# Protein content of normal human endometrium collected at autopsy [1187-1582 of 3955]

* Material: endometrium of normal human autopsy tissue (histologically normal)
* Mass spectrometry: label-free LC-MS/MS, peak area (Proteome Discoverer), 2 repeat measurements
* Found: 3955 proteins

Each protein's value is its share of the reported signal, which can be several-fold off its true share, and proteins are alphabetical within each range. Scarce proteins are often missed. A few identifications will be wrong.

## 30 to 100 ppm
gene_name	protein_name
ACAA1	3-ketoacyl-CoA thiolase, peroxisomal
ACSF2	Medium-chain acyl-CoA ligase ACSF2, mitochondrial
ACTL6A	Actin-like protein 6A
ACYP1	Acylphosphatase-1
ADISSP	Adipose-secreted signaling protein
ADPRS	ADP-ribosylhydrolase ARH3
ADSS2	Adenylosuccinate synthetase isozyme 2
AGL	Glycogen debranching enzyme
AGRN	Agrin
AHCYL1	S-adenosylhomocysteine hydrolase-like protein 1
AHCYL2	Adenosylhomocysteinase 3
AHSG	Alpha-2-HS-glycoprotein
AIP	AH receptor-interacting protein
AKR1C1	Aldo-keto reductase family 1 member C1
AKR1C2	Aldo-keto reductase family 1 member C2
ALAD	Delta-aminolevulinic acid dehydratase
ALCAM	CD166 antigen
ALDH16A1	Aldehyde dehydrogenase family 16 member A1
ALKBH5	RNA demethylase ALKBH5
ANXA11	Annexin A11
APOA4	Apolipoprotein A-IV
APRT	Adenine phosphoribosyltransferase
ARL3	ADP-ribosylation factor-like protein 3
ARL6IP1	ADP-ribosylation factor-like protein 6-interacting protein 1
ARL8A	ADP-ribosylation factor-like protein 8A
ARL8B	ADP-ribosylation factor-like protein 8B
ARPC3	Actin-related protein 2/3 complex subunit 3
ASAH1	Acid ceramidase
ATG3	Ubiquitin-like-conjugating enzyme ATG3
ATOX1	Copper transport protein ATOX1
ATP2B1	Plasma membrane calcium-transporting ATPase 1
ATP5MG	ATP synthase F(0) complex subunit g, mitochondrial
ATP5PB	ATP synthase peripheral stalk subunit b, mitochondrial
B3GLCT	Beta-1,3-glucosyltransferase
BABAM2	BRISC and BRCA1-A complex member 2
BCKDHA	2-oxoisovalerate dehydrogenase subunit alpha, mitochondrial
BCS1L	Mitochondrial chaperone BCS1
BPHL	Serine hydrolase BPHL
BRIX1	Ribosome biogenesis protein BRX1 homolog
CAB39L	Calcium-binding protein 39-like
CALML3	Calmodulin-like protein 3
CAPN2	Calpain-2 catalytic subunit
CARM1	Histone-arginine methyltransferase CARM1
CARS2	Probable cysteine--tRNA ligase, mitochondrial
CAT	Catalase
CBX1	Chromobox protein homolog 1
CCDC6	Coiled-coil domain-containing protein 6
CD14	Monocyte differentiation antigen CD14
CDC5L	Cell division cycle 5-like protein
CFH	Complement factor H
CHD4	Chromodomain-helicase-DNA-binding protein 4
CHLSN	Protein cholesin
CLPP	ATP-dependent Clp protease proteolytic subunit, mitochondrial
CLSTN1	Calsyntenin-1
CLTA	Clathrin light chain A
CLTB	Clathrin light chain B
CNOT9	CCR4-NOT transcription complex subunit 9
COA4	Cytochrome c oxidase assembly factor 4 homolog, mitochondrial
COA7	Cytochrome c oxidase assembly factor 7
COL18A1	Collagen alpha-1(XVIII) chain
COPS4	COP9 signalosome complex subunit 4
COPS7B	COP9 signalosome complex subunit 7b
COPS8	COP9 signalosome complex subunit 8
COQ3	Ubiquinone biosynthesis O-methyltransferase, mitochondrial
CORO1A	Coronin-1A
CORO1B	Coronin-1B
COX20	Cytochrome c oxidase assembly protein COX20, mitochondrial
CPPED1	Serine/threonine-protein phosphatase CPPED1
CRAT	Carnitine O-acetyltransferase
CRK	Adapter molecule crk
CRYZL1	Quinone oxidoreductase-like protein 1
CTSC	Dipeptidyl peptidase 1
CUL3	Cullin-3
CYB5R2	NADH-cytochrome b5 reductase 2
CYB5R3	NADH-cytochrome b5 reductase 3
CYC1	Cytochrome c1, heme protein, mitochondrial
CYFIP1	Cytoplasmic FMR1-interacting protein 1
CYFIP2	Cytoplasmic FMR1-interacting protein 2
DARS2	Aspartate--tRNA ligase, mitochondrial
DAZAP1	DAZ-associated protein 1
DCTN1	Dynactin subunit 1
DCUN1D1	DCN1-like protein 1
DCXR	L-xylulose reductase
DDAH1	N(G),N(G)-dimethylarginine dimethylaminohydrolase 1
DDI2	Protein DDI1 homolog 2
DGKA	Diacylglycerol kinase alpha
DGUOK	Deoxyguanosine kinase, mitochondrial
DHX15	ATP-dependent RNA helicase DHX15
DLG1	Disks large homolog 1
DNAJA1	DnaJ homolog subfamily A member 1
DNAJB4	DnaJ homolog subfamily B member 4
DNASE2	Deoxyribonuclease-2-alpha
DNM1	Dynamin-1
DNM1L	Dynamin-1-like protein
DNPEP	Aspartyl aminopeptidase
DPM3	Dolichol-phosphate mannosyltransferase subunit 3
DRG1	Developmentally-regulated GTP-binding protein 1
DYNC1LI2	Cytoplasmic dynein 1 light intermediate chain 2
DYNLL2	Dynein light chain 2, cytoplasmic
DYNLRB1	Dynein light chain roadblock-type 1
DYNLT1	Dynein light chain Tctex-type 1
DYNLT3	Dynein light chain Tctex-type 3
EEF1E1	Eukaryotic translation elongation factor 1 epsilon-1
EFEMP1	EGF-containing fibulin-like extracellular matrix protein 1
EFHD2	EF-hand domain-containing protein D2
EHD2	EH domain-containing protein 2
EIF2B4	Translation initiation factor eIF2B subunit delta
EIF2S2	Eukaryotic translation initiation factor 2 subunit 2
EIF3E	Eukaryotic translation initiation factor 3 subunit E
EIF3G	Eukaryotic translation initiation factor 3 subunit G
EIF3L	Eukaryotic translation initiation factor 3 subunit L
EIF3M	Eukaryotic translation initiation factor 3 subunit M
EIF4G1	Eukaryotic translation initiation factor 4 gamma 1
EIF5B	Eukaryotic translation initiation factor 5B
ENOPH1	Enolase-phosphatase E1
ERGIC1	Endoplasmic reticulum-Golgi intermediate compartment protein 1
ERI3	ERI1 exoribonuclease 3
ESRP1	Epithelial splicing regulatory protein 1
ESRP2	Epithelial splicing regulatory protein 2
ETF1	Eukaryotic peptide chain release factor subunit 1
F11R	Junctional adhesion molecule A
FAF2	FAS-associated factor 2
FAHD2A	Oxaloacetate tautomerase FAHD2A, mitochondrial
FAM136A	Protein FAM136A
FAM186B	Protein FAM186B
FBLN2	Fibulin-2
FBXO2	F-box only protein 2
FEN1	Flap endonuclease 1
FHIT	Bis(5'-adenosyl)-triphosphatase
FIS1	Mitochondrial fission 1 protein
FLAD1	FAD synthase
FLII	Protein flightless-1 homolog
FUCA1	Tissue alpha-L-fucosidase
G3BP1	Ras GTPase-activating protein-binding protein 1
G6PD	Glucose-6-phosphate 1-dehydrogenase
GABARAP	Gamma-aminobutyric acid receptor-associated protein
GALK1	Galactokinase
GAPDHS	Glyceraldehyde-3-phosphate dehydrogenase, testis-specific
GCSH	Glycine cleavage system H protein, mitochondrial
GFPT1	Glutamine--fructose-6-phosphate aminotransferase [isomerizing] 1
GLG1	Golgi apparatus protein 1
GLRX5	Glutaredoxin-related protein 5, mitochondrial
GLUL	Glutamine synthetase
GMDS	GDP-mannose 4,6 dehydratase
GMPPB	Mannose-1-phosphate guanylyltransferase catalytic subunit beta
GMPR	GMP reductase 1
GMPR2	GMP reductase 2
GMPS	GMP synthase [glutamine-hydrolyzing]
GNS	N-acetylglucosamine-6-sulfatase
GOLGA8F	Putative golgin subfamily A member 8F/8G
GPX4	Phospholipid hydroperoxide glutathione peroxidase GPX4
GSTM5	Glutathione S-transferase Mu 5
HACD3	Very-long-chain (3R)-3-hydroxyacyl-CoA dehydratase 3
HDAC1	Histone deacetylase 1
HDLBP	Vigilin
HEBP1	Heme-binding protein 1
HEXB	Beta-hexosaminidase subunit beta
HLA-E	HLA class I histocompatibility antigen, alpha chain E
HMGB3	High mobility group protein B3
HNRNPLL	Heterogeneous nuclear ribonucleoprotein L-like
HPCAL1	Hippocalcin-like protein 1
HRG	Histidine-rich glycoprotein
HSD17B12	Very-long-chain 3-oxoacyl-CoA reductase
IGFBP2	Insulin-like growth factor-binding protein 2
IGHA2	Immunoglobulin heavy constant alpha 2
ILK	Scaffold protein ILK
IMMT	MICOS complex subunit MIC60
IPO5	Importin-5
ISYNA1	Inositol-3-phosphate synthase 1
KRT1	Keratin, type II cytoskeletal 1
KRT14	Keratin, type I cytoskeletal 14
KRT16	Keratin, type I cytoskeletal 16
LAMC1	Laminin subunit gamma-1
LAMTOR1	Ragulator complex protein LAMTOR1
LCK	Tyrosine-protein kinase Lck
LEMD2	LEM domain-containing protein 2
LGMN	Legumain
LIMS1	LIM and senescent cell antigen-like-containing domain protein 1
LMAN2	Vesicular integral-membrane protein VIP36
LMAN2L	VIP36-like protein
LSM1	U6 snRNA-associated Sm-like protein LSm1
LUC7L	Putative RNA-binding protein Luc7-like 1
MAGOH	Protein mago nashi homolog
MANF	Mesencephalic astrocyte-derived neurotrophic factor
MAP1S	Microtubule-associated protein 1S
MAPK12	Mitogen-activated protein kinase 12
MAPK3	Mitogen-activated protein kinase 3
MAPK8	Mitogen-activated protein kinase 8
MAT2B	Methionine adenosyltransferase 2 subunit beta
MCM7	DNA replication licensing factor MCM7
MIX23	Protein MIX23
MOB1B	MOB kinase activator 1B
MPO	Myeloperoxidase
MRE11	Double-strand break repair protein MRE11
MRI1	Methylthioribose-1-phosphate isomerase
MRPL37	Large ribosomal subunit protein mL37
MRPL39	Large ribosomal subunit protein mL39
MRPL49	Large ribosomal subunit protein mL49
MRPS23	Small ribosomal subunit protein mS23
MT1H	Metallothionein-1H
MTA2	Metastasis-associated protein MTA2
MYLK2	Myosin light chain kinase 2, skeletal/cardiac muscle
MYLK3	Myosin light chain kinase 3
MYO1B	Unconventional myosin-Ib
MYOF	Myoferlin
NADK2	NAD kinase 2, mitochondrial
NAE1	NEDD8-activating enzyme E1 regulatory subunit
NAP1L4	Nucleosome assembly protein 1-like 4
NAPA	Alpha-soluble NSF attachment protein
NAPRT	Nicotinate phosphoribosyltransferase
NARS1	Asparagine--tRNA ligase, cytoplasmic
NDRG1	Protein NDRG1
NDUFA5	NADH dehydrogenase [ubiquinone] 1 alpha subcomplex subunit 5
NDUFB10	NADH dehydrogenase [ubiquinone] 1 beta subcomplex subunit 10
NDUFS1	NADH-ubiquinone oxidoreductase 75 kDa subunit, mitochondrial
NDUFS3	NADH dehydrogenase [ubiquinone] iron-sulfur protein 3, mitochondrial
NENF	Neudesin
NFKB1	Nuclear factor NF-kappa-B p105 subunit
NHERF1	Na(+)/H(+) exchange regulatory cofactor NHE-RF1
NHP2	H/ACA ribonucleoprotein complex subunit 2
NIBAN2	Protein Niban 2
NIF3L1	NIF3-like protein 1
NOP58	Nucleolar protein 58
NUCKS1	Nuclear ubiquitous casein and cyclin-dependent kinase substrate 1
NUDT2	Bis(5'-nucleosyl)-tetraphosphatase [asymmetrical]
NUP43	Nucleoporin Nup43
OGDHL	2-oxoglutarate dehydrogenase-like, mitochondrial
OPA1	Dynamin-like GTPase OPA1, mitochondrial
OPLAH	5-oxoprolinase
ORM1	Alpha-1-acid glycoprotein 1
PAIP1	Polyadenylate-binding protein-interacting protein 1
PAK2	Serine/threonine-protein kinase PAK 2
PALLD	Palladin
PBX1	Pre-B-cell leukemia transcription factor 1
PCBD1	Pterin-4-alpha-carbinolamine dehydratase
PCMT1	Protein-L-isoaspartate(D-aspartate) O-methyltransferase
PDAP1	28 kDa heat- and acid-stable phosphoprotein
PDCD6	Programmed cell death protein 6
PDHA1	Pyruvate dehydrogenase E1 component subunit alpha, somatic form, mitochondrial
PDIA5	Protein disulfide-isomerase A5
PDLIM7	PDZ and LIM domain protein 7
PEPD	Xaa-Pro dipeptidase
PFDN1	Prefoldin subunit 1
PFDN4	Prefoldin subunit 4
PFDN5	Prefoldin subunit 5
PGM2L1	Glucose 1,6-bisphosphate synthase
PIGS	GPI-anchor transamidase component PIGS
PIK3R1	Phosphatidylinositol 3-kinase regulatory subunit alpha
PITPNA	Phosphatidylinositol transfer protein alpha isoform
PKP2	Plakophilin-2
PLAA	Phospholipase A-2-activating protein
PLOD1	Procollagen-lysine,2-oxoglutarate 5-dioxygenase 1
PLS1	Plastin-1
PLS3	Plastin-3
PNN	Pinin
POLR2E	DNA-directed RNA polymerases I, II, and III subunit RPABC1
POR	NADPH--cytochrome P450 reductase
PPM1G	Protein phosphatase 1G
PPP5C	Serine/threonine-protein phosphatase 5
PPT1	Palmitoyl-protein thioesterase 1
PRKACB	cAMP-dependent protein kinase catalytic subunit beta
PRKRA	Interferon-inducible double-stranded RNA-dependent protein kinase activator A
PRMT1	Protein arginine N-methyltransferase 1
PRTN3	Myeloblastin
PSMA1	Proteasome subunit alpha type-1
PSMB10	Proteasome subunit beta type-10
PSMB4	Proteasome subunit beta type-4
PSMC3	26S proteasome regulatory subunit 6A
PSMD10	26S proteasome non-ATPase regulatory subunit 10
PSMD13	26S proteasome non-ATPase regulatory subunit 13
PSMD4	26S proteasome non-ATPase regulatory subunit 4
PSMD6	26S proteasome non-ATPase regulatory subunit 6
PSMD9	26S proteasome non-ATPase regulatory subunit 9
PTGFRN	Prostaglandin F2 receptor negative regulator
PTRHD1	Putative peptidyl-tRNA hydrolase PTRHD1
PZP	Pregnancy zone protein
RAB18	Ras-related protein Rab-18
RAB21	Ras-related protein Rab-21
RAB6D	Ras-related protein Rab-6D
RAD50	DNA repair protein RAD50
RBBP9	Serine hydrolase RBBP9
RBM12	RNA-binding protein 12
RBM8A	RNA-binding protein 8A
RBX1	E3 ubiquitin-protein ligase RBX1
RCC1	Regulator of chromosome condensation
RNASET2	Ribonuclease T2
RNMT	mRNA cap guanine-N(7) methyltransferase
RO60	RNA-binding protein RO60
ROCK2	Rho-associated protein kinase 2
RPA3	Replication protein A 14 kDa subunit
RPIA	Ribose-5-phosphate isomerase
RPL13A	Large ribosomal subunit protein uL13
RPL26	Large ribosomal subunit protein uL24
RPL26L1	Ribosomal protein uL24-like
RPL27	Large ribosomal subunit protein eL27
RPL34	Large ribosomal subunit protein eL34
RPL35A	Large ribosomal subunit protein eL33
RPL37A	Large ribosomal subunit protein eL43
RPS15	Small ribosomal subunit protein uS19
RPS21	Small ribosomal subunit protein eS21
RPS6KA2	Ribosomal protein S6 kinase alpha-2
S100A8	Protein S100-A8
SACM1L	Phosphatidylinositol-3-phosphatase SAC1
SARNP	SAP domain-containing ribonucleoprotein
SART3	Spliceosome associated factor 3, U4/U6 recycling protein
SCCPDH	Saccharopine dehydrogenase-like oxidoreductase
SCFD1	Sec1 family domain-containing protein 1
SCO1	Protein SCO1 homolog, mitochondrial
SCPEP1	Retinoid-inducible serine carboxypeptidase
SCRIB	Protein scribble homolog
SEC13	Protein SEC13 homolog
SEC23B	Protein transport protein Sec23B
SEC24C	Protein transport protein Sec24C
SEC61A1	Protein transport protein Sec61 subunit alpha isoform 1
SEC61A2	Protein transport protein Sec61 subunit alpha isoform 2
SEPHS1	Selenide, water dikinase 1
SEPTIN11	Septin-11
SEPTIN6	Septin-6
SEPTIN9	Septin-9
SERPINB1	Leukocyte elastase inhibitor
SF1	Splicing factor 1
SF3A3	Splicing factor 3A subunit 3
SF3B6	Splicing factor 3B subunit 6
SFRP4	Secreted frizzled-related protein 4
SH3BGRL3	SH3 domain-binding glutamic acid-rich-like protein 3
SLC25A11	Mitochondrial 2-oxoglutarate/malate carrier protein
SLC25A12	Electrogenic aspartate/glutamate antiporter SLC25A12, mitochondrial
SMARCA2	SWI/SNF-related matrix-associated actin-dependent regulator of chromatin subfamily A member 2
SMARCA4	SWI/SNF-related matrix-associated actin-dependent regulator of chromatin subfamily A member 4
SNX2	Sorting nexin-2
SOX17	Transcription factor SOX-17
SPACA9	Sperm acrosome-associated protein 9
SRP72	Signal recognition particle subunit SRP72
SSBP1	Single-stranded DNA-binding protein, mitochondrial
SSR1	Translocon-associated protein subunit alpha
SSRP1	FACT complex subunit SSRP1
STAT3	Signal transducer and activator of transcription 3
STX12	Syntaxin-12
STX7	Syntaxin-7
SUGT1	Protein SGT1 homolog
SUMF2	Inactive C-alpha-formylglycine-generating enzyme 2
SUOX	Sulfite oxidase, mitochondrial
SYNGR2	Synaptogyrin-2
TECR	Very-long-chain enoyl-CoA reductase
TES	Testin
TEX10	Testis-expressed protein 10
THRAP3	Thyroid hormone receptor-associated protein 3
THSD4	Thrombospondin type-1 domain-containing protein 4
THUMPD1	THUMP domain-containing protein 1
TIMM9	Mitochondrial import inner membrane translocase subunit Tim9
TKFC	Triokinase/FMN cyclase
TM9SF4	Transmembrane 9 superfamily member 4
TMEM43	Transmembrane protein 43
TMLHE	Trimethyllysine dioxygenase, mitochondrial
TMX1	Thioredoxin-related transmembrane protein 1
TNC	Tenascin
TNPO1	Transportin-1
TNS1	Tensin-1
TOP1	DNA topoisomerase 1
TP53RK	EKC/KEOPS complex subunit TP53RK
TPT1	Translationally-controlled tumor protein
TRA2A	Transformer-2 protein homolog alpha
TRIM25	E3 ubiquitin/ISG15 ligase TRIM25
TRMT112	Multifunctional methyltransferase subunit TRM112-like protein
TRNT1	CCA tRNA nucleotidyltransferase 1, mitochondrial
TSTD1	Thiosulfate:glutathione sulfurtransferase
TTR	Transthyretin
TUBAL3	Tubulin alpha chain-like 3
TXNL1	Thioredoxin-like protein 1
TXNRD2	Thioredoxin reductase 2, mitochondrial
TYMP	Thymidine phosphorylase
UBAP2L	Ubiquitin-associated protein 2-like
UBE2L6	Ubiquitin/ISG15-conjugating enzyme E2 L6
UBLCP1	Ubiquitin-like domain-containing CTD phosphatase 1
UBQLN4	Ubiquilin-4
UBTF	Nucleolar transcription factor 1
UBXN4	UBX domain-containing protein 4
UCHL3	Ubiquitin carboxyl-terminal hydrolase isozyme L3
UFD1	Ubiquitin recognition factor in ER-associated degradation protein 1
UMPS	Uridine 5'-monophosphate synthase
UQCR10	Cytochrome b-c1 complex subunit 9
UQCRB	Cytochrome b-c1 complex subunit 7
UQCRFS1	Cytochrome b-c1 complex subunit Rieske, mitochondrial
UROD	Uroporphyrinogen decarboxylase
USP14	Ubiquitin carboxyl-terminal hydrolase 14
UTRN	Utrophin
VAC14	Protein VAC14 homolog
VAPB	Vesicle-associated membrane protein-associated protein B/C
VASP	Vasodilator-stimulated phosphoprotein
VPS29	Vacuolar protein sorting-associated protein 29
WASF2	Actin-binding protein WASF2
XPNPEP1	Xaa-Pro aminopeptidase 1
XRN2	5'-3' exoribonuclease 2
YBX2	Y-box-binding protein 2
YBX3	Y-box-binding protein 3
ZNF207	BUB3-interacting and GLEBS motif-containing protein ZNF207